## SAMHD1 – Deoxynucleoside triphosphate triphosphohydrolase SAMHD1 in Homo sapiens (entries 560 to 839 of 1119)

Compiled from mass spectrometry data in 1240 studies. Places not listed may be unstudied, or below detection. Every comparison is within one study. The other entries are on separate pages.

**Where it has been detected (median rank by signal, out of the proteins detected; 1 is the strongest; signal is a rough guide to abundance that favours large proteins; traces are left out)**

SeAx cells; rank 1700 of 3500 (1 study)
LNCaP-abl cells; rank 1300 of 1900 (1 study)
LNCaP cells; rank 2400 of 6300 (5 studies, 1600 to 2700)
neural progenitor cells; rank 2300 of 5700 (1 study)
MKL-1 cells (Homo sapiens with Merkel cell polyomavirus); rank 1900 of 3900 (1 study)
SNU-387 cells; rank 2400 of 6300 (2 studies, 2200 to 2600)
U-87 MG cells; rank 2600 of 7400 (3 studies, 1600 to 4100)
aortic endothelial cells; rank 2800 of 8600 (1 study)
SK-MEL-147 cells; rank 2700 of 8000 (1 study)
ChiPS4 cells; rank 1900 of 3900 (1 study)
cardiac endothelial cells; rank 2800 of 8400 (1 study)
SK-BR-3 cells; rank 2300 of 5600 (1 study)
liver endothelial cells; rank 2800 of 8400 (1 study)
CuFi-5 cells; rank 1800 of 3700 (1 study)
HPAF-II cells; rank 2100 of 4900 (1 study)
A549 cells; rank 2500 of 6700 (20 studies, middle half 1900 to 2800)
SK-N-SH cells (Homo sapiens with West Nile virus); rank 1700 of 3200 (1 study)
organotypic epidermis; rank 2500 of 6700 (1 study)
kidney organoids; rank 1800 of 3500 (1 study)
DU145 cells; rank 2400 of 6200 (2 studies, 1800 to 3100)
giant cell tumor of bone cells; rank 2600 of 7000 (1 study)
coronary artery smooth muscle cells; rank 1900 of 3600 (2 studies, 1800 to 2000)
SaOS-2 cells; rank 2600 of 7000 (1 study)
telencephalic organoids; rank 2400 of 5900 (1 study)
patient-derived tumoroids; rank 2600 of 6600 (1 study)
K562 cells; rank 2500 of 6200 (19 studies, middle half 2000 to 3100)
MOLT-16 cells; rank 1800 of 3400 (1 study)
A-498 cells; rank 2700 of 7400 (1 study)
UM-UC-3 cells; rank 2000 of 4100 (2 studies, 1700 to 2400)
ES-2 cells; rank 2200 of 4800 (1 study)
iPSC-derived cardiomyocyte differentiation culture; rank 2100 of 4400 (1 study)
SK-MEL-2 cells; rank 2600 of 6600 (1 study)
coronary artery endothelial cells; rank 2200 of 4700 (3 studies, 1500 to 2500)
fibroblasts (Homo sapiens with human cytomegalovirus); rank 2600 of 6600 (1 study)
cerebral cortex; rank 2400 of 5500 (4 studies, 1800 to 4000)
induced neurons; rank 2800 of 7600 (3 studies, 1600 to 2800)
RMG-1 cells; rank 1600 of 2500 (1 study)
pancreatic cancer cell lines; rank 1900 of 3500 (1 study)
BE(2)-C cells; rank 2400 of 5400 (2 studies, 1700 to 3000)
Ewing sarcoma cells; rank 2800 of 7300 (1 study)
K029A cells; rank 2600 of 6600 (1 study)
MEG-01 cells; rank 2800 of 7300 (2 studies, 1400 to 4200)
stratum corneum; rank 1900 of 3500 (1 study)
BJ-5ta cells; rank 2600 of 6400 (1 study)
cerebellum; rank 2000 of 3700 (4 studies, 1400 to 2500)
bone marrow mesenchymal stem cells; rank 2400 of 5500 (2 studies, 2300 to 2600)
KM12 cells; rank 2400 of 5500 (2 studies, 1400 to 3500)
Purkinje cells; rank 1900 of 3400 (1 study)
heart; rank 2200 of 4300 (2 studies, 1900 to 2400)
H4 cells; rank 2400 of 5100 (1 study)
HFFF-TERT fibroblasts (Homo sapiens with Human betaherpesvirus 5); rank 2800 of 7000 (2 studies, 1700 to 3800)
hepatic progenitor cells; rank 1900 of 3400 (1 study)
SK-N-BE(2) cells (Homo sapiens with Human alphaherpesvirus 3); rank 2500 of 5600 (1 study)
perirhinal cortex; rank 2300 of 4900 (1 study)
Huh7 cells; rank 2900 of 7400 (8 studies, middle half 2600 to 3100)
right ventricle myocardium; rank 1700 of 2600 (1 study)
A549 cells (Homo sapiens with Simian adenovirus Y25 with Severe acute respiratory syndrome coronavirus 2); rank 2700 of 6400 (1 study)
1321N1 cells; rank 3500 of 11000 (1 study)
HT-1080 cells; rank 3000 of 8200 (3 studies, 2900 to 3700)
SK-N-SH cells (Homo sapiens with Severe acute respiratory syndrome coronavirus 2); rank 2300 of 4600 (1 study)
A375 cells; rank 2600 of 6000 (12 studies, middle half 2200 to 3300)
Kasumi-1 cells; rank 2300 of 4500 (3 studies, 2100 to 2400)
jejunal enteroids; rank 2800 of 6700 (1 study)
hippocampal graft (Homo sapiens with Mus musculus); rank 3000 of 7600 (1 study)
MNT-1 cells; rank 2600 of 5800 (2 studies, 1800 to 3400)
H9 embryonic stem cells; rank 2300 of 4600 (1 study)
H460 cells; rank 2800 of 6500 (1 study)
GP2d cells; rank 2700 of 6200 (1 study)
blood outgrowth endothelial cells; rank 3100 of 8300 (1 study)
lung microvascular endothelial cells; rank 2300 of 4600 (1 study)
bone marrow mesenchymal stromal cells; rank 2400 of 4800 (2 studies, 2300 to 2500)
A549 cells (Homo sapiens with Human adenovirus C serotype 5); rank 2600 of 5600 (1 study)
MCF10A cells; rank 2900 of 7200 (5 studies, 1800 to 4200)
A431/CCKBR cells; rank 2100 of 3500 (1 study)
OVCAR-3 cells; rank 3200 of 8700 (2 studies, 3100 to 3300)
hepatocyte spheroids; rank 2000 of 3200 (1 study)
brain organoids (Homo sapiens with Oropouche virus); rank 2500 of 5200 (1 study)
SK-N-SH cells; rank 2000 of 3300 (1 study)
skin tumor; rank 2100 of 3500 (2 studies, 190 to 4000)
H1944 cells; rank 1800 of 2700 (1 study)
hESC-derived organoids; rank 3000 of 7200 (1 study)
iPSC-derived neuronal cells; rank 3100 of 7600 (1 study)
hippocampus; rank 2300 of 4200 (3 studies, 1900 to 2300)
IMR-32 cells; rank 2000 of 3200 (1 study)
hepatocytes; rank 2600 of 5200 (1 study)
TIG-3 cells; rank 2900 of 6700 (1 study)
colon cancer cells; rank 2800 of 6100 (1 study)
dermal lymphatic endothelial cells; rank 2400 of 4600 (1 study)
SK-OV-3 cells; rank 2400 of 4400 (4 studies, 1300 to 2700)
skin organoid epidermis; rank 3000 of 7100 (1 study)
neural stem cells; rank 3300 of 8400 (2 studies, 2400 to 4100)
olfactory neuroepithelial cells; rank 1900 of 2900 (1 study)
HSMM-C3 cells; rank 2300 of 4100 (1 study)
cardiac organoids; rank 2600 of 5200 (2 studies)
low-grade serous ovarian carcinoma cell lines; rank 2600 of 5500 (1 study)
mammary xenograft tumor (Homo sapiens with Mus musculus); rank 3300 of 8100 (1 study)
epithelial cells; rank 1900 of 2900 (1 study)
NCI-H1650 cells; rank 2100 of 3300 (1 study)
H4 neuroglioma cells; rank 2200 of 3500 (1 study)
LN-229 cells; rank 2000 of 2900 (1 study)
MO3.13 cells; rank 2100 of 3200 (1 study)
occipital artery; rank 2400 of 4200 (1 study)
NCI-H1975 cells; rank 2700 of 5500 (2 studies, 2000 to 3500)
substantia nigra; rank 2600 of 5000 (2 studies, 2400 to 2900)
primary hepatocytes; rank 2700 of 5400 (2 studies, 2500 to 3000)
HBEC3-KT cells; rank 2500 of 4600 (1 study)
pancreatic duct-like organoids; rank 2600 of 5000 (2 studies, 1900 to 3400)
PANC-1 cells; rank 3300 of 7800 (3 studies, 2100 to 4400)
Capan-2 cells; rank 2700 of 4900 (1 study)
ACHN cells; rank 2200 of 3400 (1 study)
PEO1 cells; rank 3000 of 6300 (1 study)
temporal cortex; rank 2700 of 4800 (2 studies, 2600 to 2700)
UT-7 cells; rank 3000 of 5900 (1 study)
iPSC-derived midbrain dopaminergic neurons; rank 3200 of 6800 (2 studies, 2500 to 3900)
EGI-1 cells; rank 3000 of 5800 (1 study)
bone marrow mesenchymal progenitor cells; rank 2300 of 3500 (1 study)
MDA-MB-415 cells; rank 2500 of 4000 (1 study)
iPSC-derived cardiomyocytes; rank 3100 of 6200 (3 studies, 2900 to 3700)
HCT-15 cells; rank 3000 of 5900 (2 studies, 2200 to 3800)
sperm; rank 3100 of 6300 (2 studies, 2600 to 3600)
urothelial cells; rank 3500 of 7500 (1 study)
QH cells; rank 2400 of 3500 (1 study)
urothelial cells (Homo sapiens with BK polyomavirus); rank 3500 of 7500 (1 study)
bladder cancer cell lines; rank 2800 of 4900 (1 study)
SK-N-BE(2)-C cells; rank 2800 of 4700 (1 study)
DAOY cells; rank 3100 of 5900 (2 studies, 3000 to 3300)
SiHa cells (Homo sapiens with Human papillomavirus type 16); rank 2600 of 3900 (1 study)
iPSC-derived cardiac cells; rank 3400 of 6800 (1 study)
occipital cortex; rank 2600 of 3800 (1 study)
cervical squamous cell carcinoma cells; rank 3300 of 6300 (1 study)
embryoid bodies; rank 3600 of 7200 (1 study)
OV231 cells; rank 3600 of 7200 (1 study)
soleus muscle; rank 2900 of 4700 (2 studies, 2200 to 3600)
AC16 cells (Homo sapiens with Severe acute respiratory syndrome coronavirus 2); rank 2800 of 4400 (1 study)
NIH:OVCAR-3 cells; rank 3000 of 4900 (1 study)
IMR-90 cells; rank 3700 of 7500 (1 study)
cardiac fibroblasts; rank 2700 of 3900 (1 study)
patient-derived glioblastoma cells; rank 2800 of 4100 (1 study)
cholangiocytes; rank 3800 of 7500 (1 study)
A549-hACE2 cells (Homo sapiens with Severe acute respiratory syndrome coronavirus 2); rank 3600 of 6700 (1 study)
A549-hACE2 cells; rank 3600 of 6700 (1 study)
CaOV3 cells; rank 3100 of 5000 (1 study)
Huh7 cells (Homo sapiens with MERS coronavirus); rank 3700 of 6900 (1 study)
SK-MEL-28 cells; rank 4600 of 11000 (1 study)
ERα-CALUX cells; rank 3100 of 4700 (1 study)
LPS141 cells; rank 3800 of 6600 (1 study)
NCI-H23 cells; rank 3700 of 6100 (2 studies, 2500 to 4900)
BT-474 cells; rank 3700 of 5600 (3 studies, 1500 to 6200)
SET-2 cells; rank 3900 of 5900 (1 study)
Jurkat cells; rank 4500 of 7600 (2 studies, 4000 to 4900)
iPSC-derived myoblasts; rank 3900 of 5700 (1 study)
proximal tubular epithelial cells; rank 4400 of 6400 (1 study)
NCI-H1568 cells; rank 4700 of 7200 (1 study)
LP-1 cells; rank 5200 of 8100 (1 study)

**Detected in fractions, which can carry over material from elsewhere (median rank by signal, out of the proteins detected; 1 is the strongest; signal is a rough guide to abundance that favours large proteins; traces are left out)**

naive pluripotent stem cells, chromatin; rank 41 of 5600 (1 study)
primary NK cells, extracellular vesicles; rank 56 of 1700 (1 study)
monocyte-derived macrophages, cell surface; rank 54 of 890 (1 study)
MOLM-13 cells, mitochondria; rank 130 of 2100 (1 study)
KOPN-8 cells, cell surface; rank 200 of 2100 (1 study)
breast adipose tissue, extracellular vesicles; rank 210 of 2300 (1 study)
cerebellum, extracellular matrix; rank 97 of 390 (1 study)
bronchoalveolar lavage fluid, depleted of abundant proteins; rank 270 of 1700 (1 study)
L363 cells, cell surface; rank 380 of 3000 (1 study)
EBV B lymphoblastoid cells, cell surface; rank 380 of 2700 (1 study)
appendix, lysosome-enriched fraction; rank 340 of 2100 (1 study)
circulating angiogenic cells, culture medium; rank 250 of 1100 (1 study)
placenta, extracellular matrix; rank 260 of 1100 (1 study)
ARH-77 cells, cell surface; rank 390 of 2500 (1 study)
skin, cellular extract; rank 310 of 1500 (1 study)
metastatic melanoma tissue, extracellular vesicles; rank 680 of 6000 (1 study)
frontal cortex, sarkosyl-insoluble fraction; rank 400 of 2100 (1 study)
vascular smooth muscle cells, extracellular vesicles; rank 570 of 3900 (1 study)
lung, soluble fraction; rank 470 of 2300 (1 study)
fibroblasts, cytosol (Homo sapiens with Murine respirovirus); rank 780 of 5900 (1 study)
cerebral cortex, microvessels; rank 800 of 6100 (1 study)
brain microvessels, microvessels; rank 420 of 1600 (1 study)
RPMI 8226 cells, cell surface; rank 590 of 2900 (2 studies, 450 to 740)
pancreatic cancer cell lines, cell surface; rank 710 of 3600 (1 study)
angular gyrus, sarkosyl-insoluble fraction; rank 1000 of 7500 (1 study)
HEK293 cells, cytosol; rank 710 of 3500 (1 study)
BEAS-2B cells, cytoplasm; rank 770 of 3800 (1 study)
MM.1S cells, cell surface; rank 740 of 2900 (1 study)
brain, sarkosyl-insoluble fraction; rank 690 of 2500 (1 study)
AMO-1 cells, cell surface; rank 780 of 3000 (2 studies, 740 to 820)
engineered vascular tissue, ECM-enriched extract (guanidine); rank 1300 of 7800 (1 study)
fibroblasts, cytosol; rank 1200 of 6100 (1 study)
plasma cells, cell surface; rank 890 of 3500 (1 study)
HEK293 cells, soluble fraction; rank 980 of 4300 (1 study)
HEK293T cells, REEP5-positive ER membrane vesicles; rank 920 of 3700 (1 study)
liver, microsomes; rank 990 of 3800 (1 study)
fibroblasts, nucleus (Homo sapiens with Murine respirovirus); rank 1300 of 6600 (1 study)
fibroblasts, nucleus; rank 1400 of 6600 (1 study)
H1299 cells, nuclear inclusions; rank 970 of 3300 (1 study)
HEK293T cells, microsomes; rank 1400 of 6400 (1 study)
MDA-MB-231 cells, cytosol; rank 1200 of 4200 (1 study)
engineered vascular tissue, soluble extract; rank 1800 of 8100 (1 study)
A549 cells, early endosomes (Homo sapiens with Influenza A virus); rank 1800 of 7400 (1 study)
A549 cells, late endosomes (Homo sapiens with Influenza A virus); rank 1900 of 7200 (1 study)

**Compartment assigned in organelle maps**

nucleus; NCI-H1568 cells, NCI-H1975 cells, NCI-H2009 cells, NCI-H727 cells, THP-1 cells
cytosol (UniProt gives nucleus and chromosome); A549 cells

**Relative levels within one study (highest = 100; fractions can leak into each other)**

HCC1187 cells 100, BT-549 cells 73, HCC1937 cells 41, HCC70 cells 41, down to SK-BR-3 cells 28
HCC38 cells 100, T47D cells 64, HCC1143 cells 57, MCF7 cells 44, down to BT-20 cells 32
HCC1599 cells 100, HCC1937 cells 56, MDA-MB-231 cells 50, HCC2157 cells 43, down to MDA-MB-468 cells 30
induced pluripotent stem cells 100, foreskin fibroblasts 69, embryoid bodies 57
KOPN-8 cells cell surface 100, EBV B lymphoblastoid cells cell surface 50, SEM cells cell surface 16, BV-173 cells cell surface 4, down to RS4;11 cells cell surface 1
SKM-1 cells 100, EOL-1 cells 88, MV4-11 cells 58, MM1 cells 58, down to PL-21 cells 1
RPMI-7951 cells 100, SH-4 cells 42, A375 cells 20, SK-MEL-3 cells 18, down to G-361 cells 12
Kasumi-10 cells 100, TALL-104 cells 87, MHH-CALL-4 cells 62, KOPN-8 cells 38, down to Jurkat cells 4
COR-L24 cells 100, SU.86.86 cells 84, KYSE-270 cells 42, TT cells 41
HFE cells 100, MKN cells 33
HUVEC 100, induced pluripotent stem cells 12, iPSC-derived endothelial cells 7
fractions of trophectoderm stem cells: nanovesicles 100, whole 41
HEK293T cells 100, CAL-33 cells 92, SK-N-AS cells 48, Jurkat cells 45
stromal vascular fraction 100, white adipose tissue 22, adipocytes 5
HEK293T cells 100, U2OS cells 53, HCT116 cells 48, RPE1 cells 48
HuH-6 cells 100, HepG2 cells 64, HLF cells 45, PH5CH hepatocytes 37, down to Hep3B cells 9
A431 cells 100, BLM cells 81, NCI-H2030 cells 81, SK-MEL-2 cells 48, down to NCI-H1975 cells 20
SW1990 cells 100, MIA PaCa-2 cells 34, Panc 10.05 cells 16, PANC-1 cells 7, down to AsPC-1 cells 3
HepG2 cells 100, GAMG cells 73, HEK293 cells 59, RKO cells 37, down to Jurkat cells 2
Huh-6 cells 100, HepG2 cells 64, PH5CM-LTb1 cells 48, HLF cells 44, down to Hep3B cells 9
OVSAHO cells 100, IGROV1 cells 69, KURAMOCHI cells 62, JHOC-5 cells 58, down to NIH:OVCAR-3 cells 19
gastric tumor tissue immune cells 100, gastric tumor stroma 83, gastric tumor tissue 47
fractions of neural stem cells: cytosol 100, whole 82, nucleus 23
NOMO-1 cells 100, K562 cells 9, MOLM-16 cells 9
MDA-MB-231 cells 100, BT-549 cells 56, MCF10A cells 10
fractions of HEK293T cells: whole 100, microsomes 61, SEC61b-positive ER membrane vesicles 47
fractions of MDA-MB-231 cells: small extracellular vesicles 100, blebbisomes 22, motile vesicles 18, large extracellular vesicles 17

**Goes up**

IFNα (500 U/ml, 16 h) vs no IFNα, in V5-EGFP expressing cells — human A549 cells expressing doxycycline-induced V5-tagged proteins — 5.2-fold (n=3)
interferon alpha (500 U/mL, 16 h) vs untreated, in eGFP-expressing cells — human A549 cells with doxycycline-induced expression of a V5-tagged protein — 9.3-fold (n=3)
influenza A virus infection (18 h) vs mock — human A549 cells — 2.5-fold (n=3)
wild-type IFN-beta 1x vs mock — human A549 lung epithelial cells carrying an ISG15-promoter Renilla reporter (AIR cells) — 2-fold (n=3)
wild-type IFN-beta 10x vs mock — human A549 lung epithelial cells carrying an ISG15-promoter Renilla reporter (AIR cells) — 5.1-fold (n=3)
IFN-beta deltaS13 1x vs mock — human A549 lung epithelial cells carrying an ISG15-promoter Renilla reporter (AIR cells) — 4.4-fold (n=3)
IFN-beta deltaS13 10x vs mock — human A549 lung epithelial cells carrying an ISG15-promoter Renilla reporter (AIR cells) — 7.2-fold (n=3)
IFN-beta deltaS13 vs wild-type IFN-beta, both at 1x dose — human A549 lung epithelial cells carrying an ISG15-promoter Renilla reporter (AIR cells) — 2.2-fold (n=3)
nsp15 H235A EndoU mutant vs wild-type SARS-CoV-2 (48 h) — human stem cell-derived lung alveolar type II epithelial cells — 2.1-fold (n=3)
nsp15 H235A EndoU mutant vs wild-type SARS-CoV-2 (72 h) — human stem cell-derived lung alveolar type II epithelial cells — 2.9-fold (n=3)
nsp15 K290A EndoU mutant vs wild-type SARS-CoV-2 (72 h) — human stem cell-derived lung alveolar type II epithelial cells — 3.4-fold (n=3)
interferon gamma vs untreated — cultured human aortic endothelial cells — 5.3-fold (n=2)
Crohn's disease affected area vs control — ascending colon biopsies from pediatric patients — 2-fold (n=32)
osteogenic induction for 14 days vs growth medium (day 0), mock control cells — human ASC/TERT1 adipose-derived mesenchymal stem cells carrying an empty vector — 5.6-fold (n=3)
osteogenic induction for 14 days vs growth medium (day 0), control shRNA cells — human ASC/TERT1 adipose-derived mesenchymal stem cells carrying a control shRNA vector — 6.8-fold (n=3)
interferon-gamma vs untreated — immortalized fetal human astrocytes (SV40) — 4.3-fold (n=3)
EBV infection (7 days) vs uninfected — primary B cells isolated from human peripheral blood and cultured — 1.4-fold (n=3)
EBV infection (28 days) vs uninfected — primary B cells isolated from human peripheral blood and cultured — 1.3-fold (n=3)
chronic granulomatous disease vs healthy — purified blood neutrophil granulocytes from humans — 4-fold (n=5)
7 days storage vs immediate processing, citrate tube — large extracellular vesicles isolated from blood plasma of healthy adults — quantified only in Citrate 7 d (n=3)
adipogenic differentiation (14 days) vs undifferentiated — human bone marrow-derived mesenchymal stromal cells expanded in culture — 8.2-fold (n=5)
interferon gamma vs untreated — cultured human brain endothelial cells — 3.7-fold (n=3)
KIF3A knockdown vs control siRNA — human BT-12 atypical teratoid/rhabdoid tumor cells — 2-fold (n=4)
20 µM E2 vs untreated — human BT474 breast cancer cells — 2.3-fold (n=4)
BT-549 triple-negative breast cancer cells vs non-tumorigenic MCF-10A cells — human BT-549 breast cancer cells vs human MCF-10A breast epithelial cells — 5.7-fold (n=9)
TNFa-mix vs untreated — human Caco-2 cells — 3.6-fold (n=6)
SARS-CoV-2 infection (24 h) vs mock — human Caco-2 cells — 1.4-fold (n=3)
SARS-CoV-2 infection (24 h) vs mock — human Calu-3 cells — 1.5-fold (n=3)
ancestral SARS-CoV-2 (3 days) vs UV-inactivated ancestral virus — human Calu-3 lung adenocarcinoma cells — 2.2-fold (n=3)
ancestral SARS-CoV-2 (3 days) vs not infected — human Calu-3 lung adenocarcinoma cells — 2.2-fold (n=3)
alpha variant SARS-CoV-2 (3 days) vs not infected — human Calu-3 lung adenocarcinoma cells — 2.1-fold (n=3)
ancestral SARS-CoV-2 (7 days) vs UV-inactivated ancestral virus — human Calu-3 lung adenocarcinoma cells — 2.6-fold (n=3); this study has 2 more such comparisons
interferon gamma vs untreated — cultured human cardiac endothelial cells — 4.2-fold (n=3)
hESC-macrophage engraftment vs no macrophages, day 3 — engineered cardiac microtissues from human embryonic stem cell-derived cardiomyocytes and fibroblasts — 7.9-fold (n=7)
hESC-macrophage engraftment vs no macrophages, day 14 — engineered cardiac microtissues from human embryonic stem cell-derived cardiomyocytes and fibroblasts — 2.5-fold (n=9)
TWS119 (7 µmol/L) vs DMSO — chronically stimulated human primary CD8+ T cells expanded in culture — 2.4-fold (n=3)
development group (neonates and infants) vs children and adults — brain microvessels isolated from post-mortem human cortex — 2.3-fold (n=10)
doxycycline-induced EWSR1-ERG knockdown vs untreated — human CHLA-25 Ewing sarcoma cells with doxycycline-inducible EWSR1-ERG shRNA — 1.6-fold (n=3)
inflamed Crohn's disease vs non-IBD control — colon mucosa from surgical resections of humans — 1.5-fold (n=8)
interferon gamma (600 ng/ml, 48 h) vs DMSO vehicle control — colorectal cancer patient-derived organoid cells expanded in culture — 3.7-fold (n=3)
conversion into adipocyte-like cells vs non-converted fibroblasts — normal human dermal fibroblasts cultured in vitro — 3-fold (n=6)
14 days of differentiation (PBS) vs undifferentiated — human neural stem cells differentiated in culture for 14 days vs human neural stem cells in culture — 1.7-fold (n=3)
30 days of differentiation vs undifferentiated stem cells — human neocortex-derived neuroepithelial stem cell cultures — 1.9-fold (n=3)
60 days of differentiation vs undifferentiated stem cells — human neocortex-derived neuroepithelial stem cell cultures — 2-fold (n=3)
rosiglitazone vs solvent control — adipocytes differentiated in culture from stromal vascular fraction cells of human subcutaneous adipose tissue — 1.8-fold (n=7)
DRESS vs healthy skin — pan-cytokeratin-positive keratinocytes laser-microdissected from FFPE skin biopsies of people — 4-fold (n=5)
toxic epidermal necrolysis vs healthy skin — pan-cytokeratin-positive keratinocytes laser-microdissected from FFPE skin biopsies of people — 5.5-fold (n=5)
active eosinophilic esophagitis vs controls without active disease — esophageal biopsies from people — 1.6-fold (n=15)
Barrett's esophagus vs normal esophagus — esophageal biopsies from humans — 3-fold (n=5)
doxycycline-induced EWSR1-FLI1 knockdown vs untreated — human EW-1 Ewing sarcoma cells with doxycycline-inducible EWSR1-FLI1 shRNA — 1.5-fold (n=3)
doxycycline-induced EWSR1-FLI1 knockdown vs untreated — human EW-7 Ewing sarcoma cells with doxycycline-inducible EWSR1-FLI1 shRNA — 1.9-fold (n=3)
Sendai virus infection vs uninfected — subcellular fractions of human fibroblast cells — 1.5-fold (n=3)
Sendai virus (8 h) vs uninfected — human fibroblast cells — 1.3-fold (n=2)